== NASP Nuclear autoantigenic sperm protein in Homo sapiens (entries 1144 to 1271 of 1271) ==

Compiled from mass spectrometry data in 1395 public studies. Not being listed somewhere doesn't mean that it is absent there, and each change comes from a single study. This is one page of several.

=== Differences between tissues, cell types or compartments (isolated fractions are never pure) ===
nucleus vs cytoplasm in mock-infected cells [Homo sapiens cultured cells]: 13× lower (n=4)
supermeres vs extracellular vesicle pellet, 2D culture [conditioned medium of human DiFi colorectal cancer cells]: quantified only in Supermere 2D (n=3)
embryonic stem cells vs foreskin fibroblasts [Homo sapiens]: 34× higher (n=3)
fibroblasts vs embryonic stem cells [Homo sapiens]: 3.5× lower (n=3)
fibroblasts vs iPSCs [Homo sapiens]: 3.4× lower (n=3)
foreskin fibroblasts vs H9 embryonic stem cells [Homo sapiens]: 2.7× lower (n=3)
foreskin fibroblasts vs HS980 embryonic stem cells [Homo sapiens]: 3.3× lower (n=3)
immortalized HCMEC/D3 cells vs primary HBMVEC [Homo sapiens]: 1.6× higher (n=3)
nuclear fraction vs cytoplasmic fraction [Homo sapiens HEK293F cells]: 3.7× lower (n=4)
microsomes vs cell lysate [human HEK293T cells expressing cleavable epitope-tagged REEP5]: 1.9× lower (n=3)
microsomes vs cell lysate [human HEK293T cells expressing cleavable epitope-tagged SEC61b]: 2.5× lower (n=3)
HepG2 cells vs PH5CH hepatocytes [Homo sapiens]: 1.9× lower (n=3)
HT-29 cells vs iPSCs [Homo sapiens]: 3.3× lower (n=3)
Huh-7 Lunet hepatoma cells vs HEK293 cells [Homo sapiens]: 1.9× lower (n=4)
HUVECs vs iPSCs [Homo sapiens]: 4.4× lower (n=3)
hiPS cells vs HEK293 cells, both carrying inducible KRAB-dCas9 [Homo sapiens]: 2.2× higher (n=3)
neurites vs somata, wild-type ZNF804A [Homo sapiens iPSC-derived cortical neurons]: 1.5× lower (n=5)
100,000 g pellet vs 10,000 g pellet [extracellular vesicles from conditioned medium of human Jurkat cells]: 1.8× lower (n=3)
KURAMOCHI vs OVSAHO cells [Homo sapiens]: 1.6× higher (n=6)
KURAMOCHI vs CAOV3 cells [Homo sapiens]: 1.6× higher (n=6)
CD44-negative GLAST-negative oligodendrocyte-like cells vs CD44-positive GLAST-positive astrocyte-like cells [sorted cells of the IDH1-mutant astrocytoma-derived line LGG275 after growth factor withdrawal]: 2.2× higher (n=3)
liver sinusoidal endothelial cells vs hepatocytes [Homo sapiens]: 7.7× higher (n=3)
low-density vs normal-density neutrophils, both from G-CSF-treated donors [Homo sapiens]: 5× higher (n=6)
low-density vs normal-density neutrophils, both after surgery [Homo sapiens]: 9.8× higher (n=4)
MCF-7 vs HEK293 cells [Homo sapiens]: 2× lower (n=3)
monocytes vs CD8+ T cells [Homo sapiens]: 1.7× higher (n=4)
nucleus vs whole cell input [human neural stem cells]: 5.1× lower (n=4)
nucleus vs cytosol [human neural stem cells]: 5.9× lower (n=4)
hSYN1::dTomato+ neurons vs SOX2::EGFP+ progenitors at day 40 [Homo sapiens]: 2.9× lower (n=3)
hSYN1::dTomato+ neurons vs SOX2::EGFP+ progenitors at day 60 [Homo sapiens]: 2.6× lower (n=3)
hSYN1::dTomato+ neurons vs SOX2::EGFP+ progenitors at day 90 [Homo sapiens]: 2× lower (n=3)
hSYN1::dTomato+ neurons vs SOX2::EGFP+ progenitors at day 120 [Homo sapiens]: 1.8× lower (n=3)
PC3 vs 22RV1 cells, both vehicle controls in full medium [Homo sapiens]: 1.7× lower (n=2)
RKO cells vs iPSCs [Homo sapiens]: 2.1× lower (n=3)
RS4;11 B-ALL cells vs EBV B lymphoblastoid cells [Homo sapiens cell surface]: 2.4× higher (n=3)
SCC-25 cells vs HSC-6 cells [Homo sapiens]: 2.4× higher (n=3)
skull vs vertebra [Homo sapiens]: 1.5× lower (n=15)
small extracellular vesicles vs cell lysate [human SW480 colorectal cancer cells]: quantified only in SW480 lysate (n=3)
small membrane-bound remnants vs cell lysate [human SW620 colorectal cancer cells]: quantified only in SW620 lysate (n=3)
whole adipose tissue vs stromal vascular fraction [Homo sapiens]: 1.8× lower (n=7)

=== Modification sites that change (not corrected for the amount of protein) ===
K163 acetylation (P49321): HDAC3 knockout with catalytically inactive HDAC3 vs wild type [human HAP1 cells]: 1.5× higher (n=3)
K455 acetylation (P49321): HDAC3 knockout with catalytically inactive HDAC3 vs wild type [human HAP1 cells]: 1.3× higher (n=3)
S127 phosphorylation (P49321): SARS-CoV-2 infection (24 h) vs mock [human A549-ACE2 cells]: 1.9× lower (n=3)
S127 phosphorylation (P49321): orthochromatic stage vs polychromatophilic stage [FACS-sorted erythroid cells from in vitro differentiation of human CD34+ hematopoietic stem and progenitor cells]: 2.7× lower (n=4)
S127 phosphorylation (P49321): vvDD-IL2 vaccinia virus infection vs mock [human PANC-1 pancreatic carcinoma cells]: 1.3× lower (n=4)
S176 phosphorylation (P49321): 8 days vs 0 min of differentiation [human pluripotent stem cells differentiating into cerebral organoids]: 1.5× lower (n=4)
S176 phosphorylation (P49321): trametinib (1 µM, 2 h) vs DMSO [human WM239a melanoma cells stably expressing BRAF V600E]: 7.4× lower (n=4)
S189 phosphorylation (P49321): hypoxia and glucose deprivation vs normoxia and glucose-replete [human 5637 bladder cancer cells]: quantified only in 5637 normoxia (n=3)
S189 phosphorylation (P49321): vvDD-IL2 vaccinia virus infection vs mock [human PANC-1 pancreatic carcinoma cells]: 1.4× lower (n=4)
S189 phosphorylation (P49321): USP7 inhibitor (4 h) vs untreated [human retinal pigment epithelial cells]: 1.4× lower (n=2)
S189 phosphorylation (P49321): okadaic acid vs untreated [human retinal pigment epithelial cells]: 3.3× higher (n=3)
S189 phosphorylation (P49321): 4 days vs 0 min of differentiation [human pluripotent stem cells differentiating into cerebral organoids]: 1.6× lower (n=4)
S189 phosphorylation (P49321): 8 days vs 0 min of differentiation [human pluripotent stem cells differentiating into cerebral organoids]: 2.3× lower (n=4)
S244 phosphorylation (P49321): hypoxia and glucose deprivation vs normoxia and glucose-replete [human 5637 bladder cancer cells]: 2.2× higher (n=3)
S244 phosphorylation (P49321): MRTX1257 (24 h) vs DMSO [human MIA PaCa-2 pancreatic cancer cells]: 1.7× higher (n=4)
S244 phosphorylation (P49321): differentiated adipocytes (solvent) vs preadipocytes [differentiated human SGBS adipocytes at day 12 vs human SGBS preadipocytes]: quantified only in preadipocytes (n=4)
S244 phosphorylation (P49321): 8 days vs 0 min of differentiation [human pluripotent stem cells differentiating into cerebral organoids]: 1.4× lower (n=4)
S244 phosphorylation (P49321): LB-100 (4 µM, 12 h) vs untreated [human SW-480 colorectal adenocarcinoma cells]: 1.7× lower (n=4)
S246 phosphorylation (P49321): 10% serum (10 min) vs untreated [human HaCaT cells]: 20× lower (n=4)
S246 phosphorylation (P49321): 8 days vs 0 min of differentiation [human pluripotent stem cells differentiating into cerebral organoids]: 1.4× lower (n=4)
S269 phosphorylation (P49321): vvDD-IL2 vaccinia virus infection vs mock [human PANC-1 pancreatic carcinoma cells]: 2.1× higher (n=4)
S299 phosphorylation (P49321): MRTX1257 (24 h) vs DMSO [human MIA PaCa-2 pancreatic cancer cells]: 3.4× higher (n=4)
S299 phosphorylation (P49321): 8 days vs 0 min of differentiation [human pluripotent stem cells differentiating into cerebral organoids]: 1.6× lower (n=4)
S321 phosphorylation (P49321): cisplatin for 24 h vs untreated, V5 control cells [human OVCAR5 ovarian cancer cells]: quantified only in V5 untreated (n=4)
S321 phosphorylation (P49321): DYRK1A(WT)-SFB overexpression vs parental [human RPE-1 retinal pigment epithelial cells]: 1.5× lower (n=4)
S321 phosphorylation (P49321): kinase-dead DYRK1A(K188R)-SFB vs wild-type DYRK1A-SFB overexpression [human RPE-1 retinal pigment epithelial cells]: 1.5× higher (n=4)
S321 phosphorylation (P49321): 8 days vs 0 min of differentiation [human pluripotent stem cells differentiating into cerebral organoids]: 1.4× lower (n=4)
S397 phosphorylation (P49321): 10% serum (10 min) vs untreated [human DLD-1 cells]: 20× lower (n=4)
S397 phosphorylation (P49321): vvDD-IL2 vaccinia virus infection vs mock [human PANC-1 pancreatic carcinoma cells]: 1.4× higher (n=4)
S408 phosphorylation (P49321): 8 days vs 0 min of differentiation [human pluripotent stem cells differentiating into cerebral organoids]: 1.4× lower (n=4)
S421 phosphorylation (P49321): carboplatin vs untreated, control siRNA [human 59M ovarian cancer cells]: 2.1× higher (n=4)
S421 phosphorylation (P49321): CT45 siRNA vs control siRNA, untreated [human 59M ovarian cancer cells]: 1.8× lower (n=4)
S421 phosphorylation (P49321): CT45 siRNA vs control siRNA, carboplatin [human 59M ovarian cancer cells]: 3.1× lower (n=4)
S421 phosphorylation (P49321): SARS-CoV-2 infection (24 h) vs mock [human A549-ACE2 cells]: 3.8× higher (n=3)
S421 phosphorylation (P49321): MRTX1257 (24 h) vs DMSO [human MIA PaCa-2 pancreatic cancer cells]: 2.3× higher (n=4)
S421 phosphorylation (P49321): brigatinib (2.5 µM, 24 h) vs untreated [human OVCAR-8 ovarian cancer cells]: 1.9× higher (n=3)
S421 phosphorylation (P49321): USP7 inhibitor (2 h) vs untreated [human retinal pigment epithelial cells]: 1.4× higher (n=3)
S421 phosphorylation (P49321): DYRK1B-SFB overexpression (doxycycline, 36 h) vs DYRK1B control line [human RPE1 epithelial cells]: 4.3× lower (n=2)
S421 phosphorylation (P49321): DYRK1A(WT)-SFB overexpression vs parental [human RPE-1 retinal pigment epithelial cells]: 4× lower (n=4)
S421 phosphorylation (P49321): kinase-dead DYRK1A(K188R)-SFB vs wild-type DYRK1A-SFB overexpression [human RPE-1 retinal pigment epithelial cells]: 4.6× higher (n=4)
S421 phosphorylation (P49321): 8 days vs 0 min of differentiation [human pluripotent stem cells differentiating into cerebral organoids]: 1.7× lower (n=4)
S421 phosphorylation (P49321): DYRK1A knockdown (doxycycline 72 h) vs same cells without doxycycline [human U251 glioblastoma cells carrying doxycycline-inducible shRNA]: 2× higher (n=4)
S428 phosphorylation (P49321): 4 days vs 0 min of differentiation [human pluripotent stem cells differentiating into cerebral organoids]: 1.8× higher (n=4)
S428 phosphorylation (P49321): 8 days vs 0 min of differentiation [human pluripotent stem cells differentiating into cerebral organoids]: 1.5× higher (n=4)
S451 phosphorylation (P49321): SARS-CoV-2 infection (24 h) vs mock [human A549-ACE2 cells]: 1.9× higher (n=3)
S451 phosphorylation (P49321): MRTX1257 (24 h) vs DMSO [human NCI-H358 lung cancer cells]: 1.4× higher (n=4)
S451 phosphorylation (P49321): monkeypox virus infection (24 h) vs mock [human foreskin fibroblast HFF-1 cells]: 2.4× higher (n=5)
S451 phosphorylation (P49321): differentiated adipocytes (solvent) vs preadipocytes [differentiated human SGBS adipocytes at day 12 vs human SGBS preadipocytes]: quantified only in preadipocytes (n=4)
S451 phosphorylation (P49321): 10 µM ALGERNON (72 h) vs untreated [human U251 glioblastoma cells]: 2.2× lower (n=4)
S480 phosphorylation (P49321): 4 days vs 0 min of differentiation [human pluripotent stem cells differentiating into cerebral organoids]: 1.7× higher (n=4)
S497 phosphorylation (P49321): hypoxia and glucose deprivation vs normoxia and glucose-replete [human 5637 bladder cancer cells]: 3.2× lower (n=3)
S497 phosphorylation (P49321): orthochromatic stage vs polychromatophilic stage [FACS-sorted erythroid cells from in vitro differentiation of human CD34+ hematopoietic stem and progenitor cells]: 5.5× lower (n=4)
S497 phosphorylation (P49321): 8 days vs 0 min of differentiation [human pluripotent stem cells differentiating into cerebral organoids]: 1.8× lower (n=4)
S497 phosphorylation (P49321): hypoxia and glucose deprivation vs normoxia and glucose-replete [human T24 bladder cancer cells]: 2.3× lower (n=3)
S503 phosphorylation (P49321): cisplatin for 24 h vs untreated, V5 control cells [human OVCAR5 ovarian cancer cells]: 2× lower (n=4)
S503 phosphorylation (P49321): cisplatin for 24 h vs untreated, V5-CT45 cells [human OVCAR5 ovarian cancer cells]: 2.7× lower (n=4)
S503 phosphorylation (P49321): differentiated adipocytes (solvent) vs preadipocytes [differentiated human SGBS adipocytes at day 12 vs human SGBS preadipocytes]: 3× lower (n=4)
S662 phosphorylation (P49321): 30 min anti-IgM stimulation vs unstimulated, both with DMSO solvent [human BL-2 Burkitt lymphoma cells]: 1.9× higher (n=2)
S705 phosphorylation (P49321): vvDD-IL2 vaccinia virus infection vs mock [human PANC-1 pancreatic carcinoma cells]: 1.3× higher (n=4)
S706 phosphorylation (P49321): 10% serum (10 min) vs untreated [human ML-1 cells]: 3.3× higher (n=4)
S726 phosphorylation (P49321): MRTX1257 (24 h) vs DMSO [human NCI-H358 lung cancer cells]: 1.8× lower (n=4)
S726 phosphorylation (P49321): activation for 6 h vs unstimulated [human Jurkat T cells]: 2.8× lower (n=3)
S726 phosphorylation (P49321): MRTX1257 (24 h) vs DMSO [human MIA PaCa-2 pancreatic cancer cells]: 1.9× lower (n=4)
S726 phosphorylation (P49321): USP7 inhibitor (4 h) vs untreated [human retinal pigment epithelial cells]: 1.5× lower (n=2)
S726 phosphorylation (P49321): okadaic acid vs untreated [human retinal pigment epithelial cells]: 1.5× lower (n=3)
S726 phosphorylation (P49321): DYRK1B-SFB overexpression (doxycycline, 36 h) vs DYRK1B control line [human RPE1 epithelial cells]: 2.5× lower (n=2)
S726 phosphorylation (P49321): DYRK1A(WT)-SFB overexpression vs parental [human RPE-1 retinal pigment epithelial cells]: 2.8× lower (n=4)
S726 phosphorylation (P49321): kinase-dead DYRK1A(K188R)-SFB vs wild-type DYRK1A-SFB overexpression [human RPE-1 retinal pigment epithelial cells]: 3.3× higher (n=4)
S726 phosphorylation (P49321): 8 days vs 0 min of differentiation [human pluripotent stem cells differentiating into cerebral organoids]: 1.5× lower (n=4)
S726 phosphorylation (P49321): LB-100 (4 µM, 12 h) vs untreated [human SW-480 colorectal adenocarcinoma cells]: 11× higher (n=4)
T170 phosphorylation (P49321): 8 days vs 0 min of differentiation [human pluripotent stem cells differentiating into cerebral organoids]: 1.5× lower (n=4)
T228 phosphorylation (P49321): vvDD-IL2 vaccinia virus infection vs mock [human PANC-1 pancreatic carcinoma cells]: 2.8× higher (n=4)
T320 phosphorylation (P49321): vvDD-IL2 vaccinia virus infection vs mock [human PANC-1 pancreatic carcinoma cells]: 1.5× higher (n=4)
T390 phosphorylation (P49321): hypoxia and glucose deprivation vs normoxia and glucose-replete [human 5637 bladder cancer cells]: 2.7× higher (n=3)
T390 phosphorylation (P49321): HBSS starvation (1 h) vs fed DMEM [human A549 cells]: 2.7× higher (n=6)
T390 phosphorylation (P49321): SARS-CoV-2 infection (24 h) vs mock [human A549-ACE2 cells]: 2.3× higher (n=3)
T425 phosphorylation (P49321): brigatinib (2.5 µM, 24 h) vs untreated [human OVCAR-8 ovarian cancer cells]: 2.1× higher (n=3)
T464 phosphorylation (P49321): HBSS starvation (1 h) vs fed DMEM [human A549 cells]: 2.1× higher (n=6)
T464 phosphorylation (P49321): 10% serum (10 min) vs untreated [human HaCaT cells]: 2.6× higher (n=4)
T464 phosphorylation (P49321): 10% serum (10 min) vs untreated [human ML-1 cells]: 1.7× higher (n=4)
T464 phosphorylation (P49321): 4 days vs 0 min of differentiation [human pluripotent stem cells differentiating into cerebral organoids]: 1.6× higher (n=4)
T477 phosphorylation (P49321): SARS-CoV-2 infection (24 h) vs mock [human A549-ACE2 cells]: 2.3× higher (n=3)
T477 phosphorylation (P49321): 4 days vs 0 min of differentiation [human pluripotent stem cells differentiating into cerebral organoids]: 1.6× higher (n=4)
T490 phosphorylation (P49321): SARS-CoV-2 infection (24 h) vs mock [human A549-ACE2 cells]: 2× lower (n=3)
T490 phosphorylation (P49321): orthochromatic stage vs polychromatophilic stage [FACS-sorted erythroid cells from in vitro differentiation of human CD34+ hematopoietic stem and progenitor cells]: 2.8× lower (n=4)
T490 phosphorylation (P49321): 10 µM ALGERNON (72 h) vs untreated [human U251 glioblastoma cells]: 3.1× higher (n=4)
T700 phosphorylation (P49321): 10% serum (10 min) vs untreated [human DLD-1 cells]: 49× higher (n=4)
T700 phosphorylation (P49321): 10% serum (10 min) vs untreated [human HaCaT cells]: 12× higher (n=4)